**Transcriptional regulator (BT_2360), Bacteroides thetaiotaomicron**

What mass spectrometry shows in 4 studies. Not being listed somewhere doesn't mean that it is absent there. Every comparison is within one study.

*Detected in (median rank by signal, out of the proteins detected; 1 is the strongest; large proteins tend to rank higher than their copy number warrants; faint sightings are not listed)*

• cultured cells (Bacteroides thetaiotaomicron with Agathobacter rectalis)	no. 920 of 2000 (1 study)
• cultured cells	no. 1000 of 2000 (3 studies, 530 to 1300)

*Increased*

• egg-white protein vs glucose as sole carbon source, in Bacteroides thetaiotaomicron VPI-5482 cultures in minimal medium: 5.5× (n=3)
• mucin vs glucose as sole carbon source, in Bacteroides thetaiotaomicron VPI-5482 cultures in minimal medium: 9.3× (n=3)
• soy protein vs glucose as sole carbon source, in Bacteroides thetaiotaomicron VPI-5482 cultures in minimal medium: 7.3× (n=3)
• yeast protein vs glucose as sole carbon source, in Bacteroides thetaiotaomicron VPI-5482 cultures in minimal medium: 6.3× (n=3)

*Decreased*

• BT1221 (G6PDH) deletion vs wild type, in whole cells of Bacteroides thetaiotaomicron VPI-5482: quantified only in wild type (n=6)